Title: Interaction partners of EGFP-tagged mouse MAST1 (construct starting at residue 27) versus EGFP alone in human HEK293 cells (1 to 217 of 1085)

MAST1 is a microtubule-associated serine/threonine kinase linked to human neurodevelopmental disorders, including mega-corpus-callosum syndrome. A mouse MAST1 fragment containing its three folded domains (DUF, kinase and PDZ) was fused to EGFP, overexpressed in HEK293 cells and captured with GFP-Trap beads, with EGFP alone as the control. This construct begins at residue 27 and keeps both S90 and S161, the phosphoserines that recruit 14-3-3 proteins.

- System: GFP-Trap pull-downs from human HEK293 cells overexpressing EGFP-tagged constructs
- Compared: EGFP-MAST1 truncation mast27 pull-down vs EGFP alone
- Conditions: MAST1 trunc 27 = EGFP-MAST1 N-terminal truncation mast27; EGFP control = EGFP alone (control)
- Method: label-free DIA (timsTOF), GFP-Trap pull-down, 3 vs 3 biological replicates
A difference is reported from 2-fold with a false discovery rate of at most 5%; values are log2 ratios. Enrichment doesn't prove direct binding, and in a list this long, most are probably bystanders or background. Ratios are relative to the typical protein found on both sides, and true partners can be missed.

Of 4124 proteins tested, 1085 were enriched.

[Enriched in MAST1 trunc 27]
{"gene": "ARHGEF6", "matched_species": "Homo sapiens", "log2_ratio": "+9.6", "replicates_agreeing": "3/3", "q": "5e-06"}
{"gene": "KCTD3", "matched_species": "Homo sapiens", "log2_ratio": "+9.2", "replicates_agreeing": "3/3", "q": "5e-05"}
{"gene": "SHKBP1", "matched_species": "Homo sapiens", "log2_ratio": "+9.2", "replicates_agreeing": "3/3", "q": "1e-06"}
{"gene": "RNASEH2A", "matched_species": "Homo sapiens", "log2_ratio": "+8.6", "replicates_agreeing": "3/3", "q": "6e-07"}
{"gene": "ARHGEF7", "matched_species": "Homo sapiens", "log2_ratio": "+8.5", "replicates_agreeing": "3/3", "q": "1e-05"}
{"gene": "GIT1", "matched_species": "Homo sapiens", "log2_ratio": "+8.0", "replicates_agreeing": "3/3", "q": "1e-06"}
{"gene": "Mast1", "matched_species": "Mus musculus", "log2_ratio": "+8.0", "replicates_agreeing": "3/3", "q": 0.0002}
{"gene": "LZTS2", "matched_species": "Homo sapiens", "log2_ratio": "+7.3", "replicates_agreeing": "3/3", "q": "6e-07"}
{"gene": "SAPCD2", "matched_species": "Homo sapiens", "log2_ratio": "+6.9", "replicates_agreeing": "3/3", "q": "6e-07"}
{"gene": "HSPA5", "matched_species": "Homo sapiens", "log2_ratio": "+6.9", "replicates_agreeing": "3/3", "q": "6e-07"}
{"gene": "CDC37", "matched_species": "Homo sapiens", "log2_ratio": "+6.8", "replicates_agreeing": "3/3", "q": "2e-05"}
{"gene": "ZBED1", "matched_species": "Homo sapiens", "log2_ratio": "+6.6", "replicates_agreeing": "3/3", "q": "3e-05"}
{"gene": "HSP90AB4P", "matched_species": "Homo sapiens", "log2_ratio": "+6.6", "replicates_agreeing": "3/3", "q": "4e-06"}
{"gene": "DECR2", "matched_species": "Homo sapiens", "log2_ratio": "+6.4", "replicates_agreeing": "3/3", "q": "6e-06"}
{"gene": "ATP6V0D1", "matched_species": "Homo sapiens", "log2_ratio": "+6.4", "replicates_agreeing": "3/3", "q": "5e-06"}
{"gene": "ACOT8", "matched_species": "Homo sapiens", "log2_ratio": "+6.3", "replicates_agreeing": "3/3", "q": "5e-05"}
{"gene": "APC", "matched_species": "Homo sapiens", "log2_ratio": "+5.8", "replicates_agreeing": "3/3", "q": "5e-06"}
{"gene": "KIF14", "matched_species": "Homo sapiens", "log2_ratio": "+5.8", "replicates_agreeing": "3/3", "q": "5e-06"}
{"gene": "STX7", "matched_species": "Homo sapiens", "log2_ratio": "+5.6", "replicates_agreeing": "3/3", "q": "3e-06"}
{"gene": "MCC", "matched_species": "Homo sapiens", "log2_ratio": "+5.5", "replicates_agreeing": "3/3", "q": "2e-05"}
{"gene": "CPD", "matched_species": "Homo sapiens", "log2_ratio": "+5.4", "replicates_agreeing": "3/3", "q": "1e-05"}
{"gene": "STX12", "matched_species": "Homo sapiens", "log2_ratio": "+5.4", "replicates_agreeing": "3/3", "q": "4e-06"}
{"gene": "CEP44", "matched_species": "Homo sapiens", "log2_ratio": "+5.3", "replicates_agreeing": "3/3", "q": "1e-06"}
{"gene": "DTL", "matched_species": "Homo sapiens", "log2_ratio": "+5.3", "replicates_agreeing": "3/3", "q": "3e-06"}
{"gene": "HSP90AA1", "matched_species": "Homo sapiens", "log2_ratio": "+5.3", "replicates_agreeing": "3/3", "q": "2e-05"}
{"gene": "GIT2", "matched_species": "Homo sapiens", "log2_ratio": "+5.3", "replicates_agreeing": "3/3", "q": "1e-05"}
{"gene": "TANC1", "matched_species": "Homo sapiens", "log2_ratio": "+5.2", "replicates_agreeing": "3/3", "q": "1e-06"}
{"gene": "VPS45", "matched_species": "Homo sapiens", "log2_ratio": "+5.2", "replicates_agreeing": "3/3", "q": "4e-05"}
{"gene": "MAST2", "matched_species": "Homo sapiens", "log2_ratio": "+5.2", "replicates_agreeing": "3/3", "q": "8e-05"}
{"gene": "PNPLA8", "matched_species": "Homo sapiens", "log2_ratio": "+5.2", "replicates_agreeing": "3/3", "q": "1e-05"}
{"gene": "ARHGAP17", "matched_species": "Homo sapiens", "log2_ratio": "+5.0", "replicates_agreeing": "3/3", "q": 0.0009}
{"gene": "SLC7A1", "matched_species": "Homo sapiens", "log2_ratio": "+5.0", "replicates_agreeing": "3/3", "q": "3e-05"}
{"gene": "C12orf57", "matched_species": "Homo sapiens", "log2_ratio": "+5.0", "replicates_agreeing": "3/3", "q": "4e-06"}
{"gene": "PLK1", "matched_species": "Homo sapiens", "log2_ratio": "+5.0", "replicates_agreeing": "3/3", "q": "7e-06"}
{"gene": "MARK2", "matched_species": "Homo sapiens", "log2_ratio": "+5.0", "replicates_agreeing": "3/3", "q": "2e-05"}
{"gene": "TFRC", "matched_species": "Homo sapiens", "log2_ratio": "+4.8", "replicates_agreeing": "3/3", "q": "1e-05"}
{"gene": "YWHAG", "matched_species": "Homo sapiens", "log2_ratio": "+4.7", "replicates_agreeing": "3/3", "q": "8e-05"}
{"gene": "YWHAE", "matched_species": "Homo sapiens", "log2_ratio": "+4.7", "replicates_agreeing": "3/3", "q": "9e-05"}
{"gene": "NAPG", "matched_species": "Homo sapiens", "log2_ratio": "+4.7", "replicates_agreeing": "3/3", "q": "2e-05"}
{"gene": "OBSL1", "matched_species": "Homo sapiens", "log2_ratio": "+4.7", "replicates_agreeing": "3/3", "q": "6e-06"}
{"gene": "VAMP3", "matched_species": "Homo sapiens", "log2_ratio": "+4.6", "replicates_agreeing": "3/3", "q": "5e-06"}
{"gene": "NDUFA9", "matched_species": "Homo sapiens", "log2_ratio": "+4.6", "replicates_agreeing": "3/3", "q": "2e-05"}
{"gene": "NAPA", "matched_species": "Homo sapiens", "log2_ratio": "+4.6", "replicates_agreeing": "3/3", "q": "4e-06"}
{"gene": "VAMP2", "matched_species": "Homo sapiens", "log2_ratio": "+4.6", "replicates_agreeing": "3/3", "q": "2e-05"}
{"gene": "TGOLN2", "matched_species": "Homo sapiens", "log2_ratio": "+4.5", "replicates_agreeing": "3/3", "q": "9e-06"}
{"gene": "LRRC41", "matched_species": "Homo sapiens", "log2_ratio": "+4.5", "replicates_agreeing": "3/3", "q": "4e-06"}
{"gene": "NSF", "matched_species": "Homo sapiens", "log2_ratio": "+4.5", "replicates_agreeing": "3/3", "q": "6e-06"}
{"gene": "SCAMP1", "matched_species": "Homo sapiens", "log2_ratio": "+4.5", "replicates_agreeing": "3/3", "q": "5e-06"}
{"gene": "CTNNB1", "matched_species": "Homo sapiens", "log2_ratio": "+4.5", "replicates_agreeing": "3/3", "q": "7e-06"}
{"gene": "TPM1", "matched_species": "Homo sapiens", "log2_ratio": "+4.4", "replicates_agreeing": "3/3", "q": "5e-06"}
{"gene": "SCAMP2", "matched_species": "Homo sapiens", "log2_ratio": "+4.4", "replicates_agreeing": "3/3", "q": "4e-05"}
{"gene": "KCTD5", "matched_species": "Homo sapiens", "log2_ratio": "+4.4", "replicates_agreeing": "3/3", "q": "4e-06"}
{"gene": "YWHAZ", "matched_species": "Homo sapiens", "log2_ratio": "+4.4", "replicates_agreeing": "3/3", "q": 0.0001}
{"gene": "MARK3", "matched_species": "Homo sapiens", "log2_ratio": "+4.3", "replicates_agreeing": "3/3", "q": "2e-05"}
{"gene": "DAP3", "matched_species": "Homo sapiens", "log2_ratio": "+4.3", "replicates_agreeing": "3/3", "q": "4e-06"}
{"gene": "KIAA0319L", "matched_species": "Homo sapiens", "log2_ratio": "+4.3", "replicates_agreeing": "3/3", "q": 0.0003}
{"gene": "MTO1", "matched_species": "Homo sapiens", "log2_ratio": "+4.3", "replicates_agreeing": "3/3", "q": 0.0001}
{"gene": "ARID3B", "matched_species": "Homo sapiens", "log2_ratio": "+4.2", "replicates_agreeing": "3/3", "q": "1e-05"}
{"gene": "KCTD15", "matched_species": "Homo sapiens", "log2_ratio": "+4.2", "replicates_agreeing": "3/3", "q": 0.004}
{"gene": "HSP90AB1", "matched_species": "Homo sapiens", "log2_ratio": "+4.2", "replicates_agreeing": "3/3", "q": "6e-05"}
{"gene": "HSPA2", "matched_species": "Homo sapiens", "log2_ratio": "+4.2", "replicates_agreeing": "3/3", "q": "4e-06"}
{"gene": "SMARCAL1", "matched_species": "Homo sapiens", "log2_ratio": "+4.2", "replicates_agreeing": "3/3", "q": "2e-05"}
{"gene": "VTI1B", "matched_species": "Homo sapiens", "log2_ratio": "+4.2", "replicates_agreeing": "3/3", "q": "2e-05"}
{"gene": "SIAH1", "matched_species": "Homo sapiens", "log2_ratio": "+4.2", "replicates_agreeing": "3/3", "q": "4e-05"}
{"gene": "YWHAH", "matched_species": "Homo sapiens", "log2_ratio": "+4.1", "replicates_agreeing": "3/3", "q": "7e-05"}
{"gene": "CKMT1A", "matched_species": "Homo sapiens", "log2_ratio": "+4.1", "replicates_agreeing": "3/3", "q": "7e-05"}
{"gene": "KDM4B", "matched_species": "Homo sapiens", "log2_ratio": "+4.1", "replicates_agreeing": "3/3", "q": "2e-05"}
{"gene": "PAK1", "matched_species": "Homo sapiens", "log2_ratio": "+4.1", "replicates_agreeing": "3/3", "q": 0.005}
{"gene": "RPS6KA3", "matched_species": "Homo sapiens", "log2_ratio": "+4.1", "replicates_agreeing": "3/3", "q": "4e-06"}
{"gene": "MPHOSPH9", "matched_species": "Homo sapiens", "log2_ratio": "+4.1", "replicates_agreeing": "3/3", "q": 0.0001}
{"gene": "SLC39A14", "matched_species": "Homo sapiens", "log2_ratio": "+4.1", "replicates_agreeing": "3/3", "q": "2e-05"}
{"gene": "PODXL", "matched_species": "Homo sapiens", "log2_ratio": "+4.1", "replicates_agreeing": "3/3", "q": "5e-06"}
{"gene": "BCR", "matched_species": "Homo sapiens", "log2_ratio": "+4.1", "replicates_agreeing": "3/3", "q": "3e-05"}
{"gene": "FASTKD1", "matched_species": "Homo sapiens", "log2_ratio": "+4.0", "replicates_agreeing": "3/3", "q": "7e-06"}
{"gene": "HSPA1A", "matched_species": "Homo sapiens", "log2_ratio": "+4.0", "replicates_agreeing": "3/3", "q": "4e-06"}
{"gene": "HSPA9", "matched_species": "Homo sapiens", "log2_ratio": "+4.0", "replicates_agreeing": "3/3", "q": "5e-06"}
{"gene": "DNAJA3", "matched_species": "Homo sapiens", "log2_ratio": "+3.9", "replicates_agreeing": "3/3", "q": "4e-06"}
{"gene": "PPP2R3A", "matched_species": "Homo sapiens", "log2_ratio": "+3.9", "replicates_agreeing": "3/3", "q": "9e-05"}
{"gene": "NXF1", "matched_species": "Homo sapiens", "log2_ratio": "+3.8", "replicates_agreeing": "3/3", "q": "2e-05"}
{"gene": "ATP5MG", "matched_species": "Homo sapiens", "log2_ratio": "+3.8", "replicates_agreeing": "3/3", "q": "4e-05"}
{"gene": "TMEM30A", "matched_species": "Homo sapiens", "log2_ratio": "+3.8", "replicates_agreeing": "3/3", "q": "1e-05"}
{"gene": "CISD3", "matched_species": "Homo sapiens", "log2_ratio": "+3.8", "replicates_agreeing": "3/3", "q": "8e-05"}
{"gene": "YWHAB", "matched_species": "Homo sapiens", "log2_ratio": "+3.8", "replicates_agreeing": "3/3", "q": 0.0002}
{"gene": "MRPS27", "matched_species": "Homo sapiens", "log2_ratio": "+3.8", "replicates_agreeing": "3/3", "q": "9e-06"}
{"gene": "MAP7", "matched_species": "Homo sapiens", "log2_ratio": "+3.8", "replicates_agreeing": "3/3", "q": "2e-05"}
{"gene": "EPB41L4B", "matched_species": "Homo sapiens", "log2_ratio": "+3.8", "replicates_agreeing": "3/3", "q": 0.0002}
{"gene": "RAB11FIP1", "matched_species": "Homo sapiens", "log2_ratio": "+3.8", "replicates_agreeing": "3/3", "q": 0.003}
{"gene": "IQGAP3", "matched_species": "Homo sapiens", "log2_ratio": "+3.7", "replicates_agreeing": "3/3", "q": 0.0003}
{"gene": "LRPPRC", "matched_species": "Homo sapiens", "log2_ratio": "+3.7", "replicates_agreeing": "3/3", "q": "6e-06"}
{"gene": "MRPS34", "matched_species": "Homo sapiens", "log2_ratio": "+3.7", "replicates_agreeing": "3/3", "q": "4e-06"}
{"gene": "SLC19A1", "matched_species": "Homo sapiens", "log2_ratio": "+3.6", "replicates_agreeing": "3/3", "q": "5e-06"}
{"gene": "DHX40", "matched_species": "Homo sapiens", "log2_ratio": "+3.6", "replicates_agreeing": "3/3", "q": 0.004}
{"gene": "RBM15", "matched_species": "Homo sapiens", "log2_ratio": "+3.6", "replicates_agreeing": "3/3", "q": "4e-05"}
{"gene": "PISD", "matched_species": "Homo sapiens", "log2_ratio": "+3.6", "replicates_agreeing": "3/3", "q": "6e-06"}
{"gene": "HSD17B4", "matched_species": "Homo sapiens", "log2_ratio": "+3.6", "replicates_agreeing": "3/3", "q": "5e-06"}
{"gene": "GSK3B", "matched_species": "Homo sapiens", "log2_ratio": "+3.6", "replicates_agreeing": "3/3", "q": "4e-05"}
{"gene": "SCAMP3", "matched_species": "Homo sapiens", "log2_ratio": "+3.6", "replicates_agreeing": "3/3", "q": "6e-05"}
{"gene": "HSPA8", "matched_species": "Homo sapiens", "log2_ratio": "+3.6", "replicates_agreeing": "3/3", "q": "8e-06"}
{"gene": "SLIRP", "matched_species": "Homo sapiens", "log2_ratio": "+3.6", "replicates_agreeing": "3/3", "q": "9e-06"}
{"gene": "RNF115", "matched_species": "Homo sapiens", "log2_ratio": "+3.6", "replicates_agreeing": "3/3", "q": 0.006}
{"gene": "CCDC85C", "matched_species": "Homo sapiens", "log2_ratio": "+3.6", "replicates_agreeing": "3/3", "q": "6e-06"}
{"gene": "MARF1", "matched_species": "Homo sapiens", "log2_ratio": "+3.6", "replicates_agreeing": "3/3", "q": "2e-05"}
{"gene": "GPS1", "matched_species": "Homo sapiens", "log2_ratio": "+3.5", "replicates_agreeing": "3/3", "q": "2e-05"}
{"gene": "BCKDK", "matched_species": "Homo sapiens", "log2_ratio": "+3.5", "replicates_agreeing": "3/3", "q": 0.0002}
{"gene": "GNB2", "matched_species": "Homo sapiens", "log2_ratio": "+3.5", "replicates_agreeing": "3/3", "q": "5e-06"}
{"gene": "KIF7", "matched_species": "Homo sapiens", "log2_ratio": "+3.5", "replicates_agreeing": "3/3", "q": "2e-05"}
{"gene": "SLC7A5", "matched_species": "Homo sapiens", "log2_ratio": "+3.5", "replicates_agreeing": "3/3", "q": "2e-05"}
{"gene": "CCDC8", "matched_species": "Homo sapiens", "log2_ratio": "+3.5", "replicates_agreeing": "3/3", "q": 0.0007}

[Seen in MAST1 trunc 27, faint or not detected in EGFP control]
{"symbol": "UQCC3", "replicates_detected": "3/3"}
{"symbol": "BTRC", "replicates_detected": "3/3"}
{"symbol": "MRPL9", "replicates_detected": "3/3"}
{"symbol": "CENPH", "replicates_detected": "3/3"}
{"symbol": "FBXW11", "replicates_detected": "3/3"}
{"symbol": "NEK2", "replicates_detected": "3/3"}
{"symbol": "SMIM26", "replicates_detected": "3/3"}
{"symbol": "SLC6A15", "replicates_detected": "3/3"}
{"symbol": "SCAMP4", "replicates_detected": "3/3"}
{"symbol": "AGMAT", "replicates_detected": "3/3"}
{"symbol": "ATG9A", "replicates_detected": "3/3"}
{"symbol": "ATP6V0A1", "replicates_detected": "3/3"}
{"symbol": "PLA2G12A", "replicates_detected": "3/3"}
{"symbol": "VAMP8", "replicates_detected": "3/3"}
{"symbol": "KLF14", "replicates_detected": "3/3"}
{"symbol": "MICOS13", "replicates_detected": "3/3"}
{"symbol": "WTIP", "replicates_detected": "3/3"}
{"symbol": "HOXC4", "replicates_detected": "3/3"}
{"symbol": "CCDC77", "replicates_detected": "3/3"}
{"symbol": "STEAP3", "replicates_detected": "3/3"}
{"symbol": "MAST3", "replicates_detected": "3/3"}
{"symbol": "PPP2R3B", "replicates_detected": "3/3"}
{"symbol": "SIPA1L1", "replicates_detected": "3/3"}
{"symbol": "TMEM9", "replicates_detected": "3/3"}
{"symbol": "TSPAN13", "replicates_detected": "3/3"}
{"symbol": "KLHL17", "replicates_detected": "3/3"}
{"symbol": "MRPS2", "replicates_detected": "3/3"}
{"symbol": "ATP5MJ", "replicates_detected": "3/3"}
{"symbol": "VANGL1", "replicates_detected": "3/3"}
{"symbol": "STX6", "replicates_detected": "3/3"}
{"symbol": "KCT2", "replicates_detected": "3/3"}
{"symbol": "PDF", "replicates_detected": "3/3"}
{"symbol": "AP1AR", "replicates_detected": "3/3"}
{"symbol": "CD47", "replicates_detected": "3/3"}
{"symbol": "SLC1A3", "replicates_detected": "3/3"}
{"symbol": "VTI1A", "replicates_detected": "3/3"}
{"symbol": "ITGA4", "replicates_detected": "3/3"}
{"symbol": "FLVCR1", "replicates_detected": "3/3"}
{"symbol": "NCSTN", "replicates_detected": "3/3"}
{"symbol": "N4BP3", "replicates_detected": "3/3"}
{"symbol": "ZBED3", "replicates_detected": "3/3"}
{"symbol": "SLC35F2", "replicates_detected": "3/3"}
{"symbol": "AP1S2", "replicates_detected": "3/3"}
{"symbol": "NDUFB6", "replicates_detected": "3/3"}
{"symbol": "APPBP2", "replicates_detected": "3/3"}
{"symbol": "WDR45B", "replicates_detected": "3/3"}
{"symbol": "COX7A2", "replicates_detected": "3/3"}
{"symbol": "ZDHHC20", "replicates_detected": "3/3"}
{"symbol": "CCDC134", "replicates_detected": "3/3"}
{"symbol": "CDKL5", "replicates_detected": "3/3"}
{"symbol": "NXT2", "replicates_detected": "3/3"}
{"symbol": "SPRY1", "replicates_detected": "3/3"}
{"symbol": "ZNF678", "replicates_detected": "3/3"}
{"symbol": "GJA1", "replicates_detected": "3/3"}
{"symbol": "MFSD4B", "replicates_detected": "3/3"}
{"symbol": "JAKMIP1", "replicates_detected": "3/3"}
{"symbol": "YIPF6", "replicates_detected": "3/3"}
{"symbol": "TBCCD1", "replicates_detected": "3/3"}
{"symbol": "LZTS1", "replicates_detected": "3/3"}
{"symbol": "WRAP73", "replicates_detected": "3/3"}
{"symbol": "ELAPOR2", "replicates_detected": "3/3"}
{"symbol": "CCDC15", "replicates_detected": "3/3"}
{"symbol": "FAM219B", "replicates_detected": "3/3"}
{"symbol": "ZNF740", "replicates_detected": "3/3"}
{"symbol": "PLEKHH3", "replicates_detected": "3/3"}
{"symbol": "TSPAN31", "replicates_detected": "3/3"}
{"symbol": "FOXRED2", "replicates_detected": "3/3"}
{"symbol": "DZIP1", "replicates_detected": "3/3"}
{"symbol": "INAVA", "replicates_detected": "3/3"}
{"symbol": "STX16", "replicates_detected": "3/3"}
{"symbol": "OCLN", "replicates_detected": "3/3"}
{"symbol": "BABAM1", "replicates_detected": "3/3"}
{"symbol": "NDUFB11", "replicates_detected": "3/3"}
{"symbol": "FAM184A", "replicates_detected": "3/3"}
{"symbol": "SLC27A3", "replicates_detected": "3/3"}
{"symbol": "SLC9A8", "replicates_detected": "3/3"}
{"symbol": "C1orf43", "replicates_detected": "3/3"}
{"symbol": "SLC7A3", "replicates_detected": "3/3"}
{"symbol": "AP1S1", "replicates_detected": "3/3"}
{"symbol": "SV2A", "replicates_detected": "3/3"}
{"symbol": "XPR1", "replicates_detected": "3/3"}
{"symbol": "ATP13A3", "replicates_detected": "3/3"}
{"symbol": "KIDINS220", "replicates_detected": "3/3"}
{"symbol": "WASHC5", "replicates_detected": "3/3"}
{"symbol": "COX16", "replicates_detected": "3/3"}
{"symbol": "STX10", "replicates_detected": "3/3"}
{"symbol": "TTC8", "replicates_detected": "3/3"}
{"symbol": "C3orf33", "replicates_detected": "3/3"}
{"symbol": "NDUFA13", "replicates_detected": "3/3"}
{"symbol": "TMEM177", "replicates_detected": "3/3"}
{"symbol": "SKAP2", "replicates_detected": "3/3"}
{"symbol": "ATP6V0A2", "replicates_detected": "3/3"}
{"symbol": "TMEM87A", "replicates_detected": "3/3"}
{"symbol": "NARS2", "replicates_detected": "3/3"}
{"symbol": "AP2M1", "replicates_detected": "3/3"}
{"symbol": "BLZF1", "replicates_detected": "3/3"}
{"symbol": "GGT7", "replicates_detected": "3/3"}
{"symbol": "HUNK", "replicates_detected": "3/3"}
{"symbol": "SLC4A7", "replicates_detected": "3/3"}
{"symbol": "DACT3", "replicates_detected": "3/3"}
{"symbol": "SMIM8", "replicates_detected": "3/3"}
{"symbol": "PUSL1", "replicates_detected": "3/3"}
{"symbol": "BET1L", "replicates_detected": "3/3"}
{"symbol": "ABRAXAS2", "replicates_detected": "3/3"}
{"symbol": "TBC1D10A", "replicates_detected": "3/3"}
{"symbol": "SLC9A7", "replicates_detected": "3/3"}
{"symbol": "SEMA4C", "replicates_detected": "3/3"}
{"symbol": "SLC4A2", "replicates_detected": "3/3"}
{"symbol": "SYNGR1", "replicates_detected": "3/3"}

The strongest partners include α-PIX (ARHGEF6), β-PIX (ARHGEF7) and GIT1, which together with GIT2 form the scaffold that recruits PAK kinases, alongside the kinase chaperones HSP90 and CDC37, which commonly bind overexpressed kinases. EGFP-only pull-downs detect fewer proteins than the bait pull-downs. Weak enrichments and proteins seen only with the bait may therefore be nonspecific background, not true partners.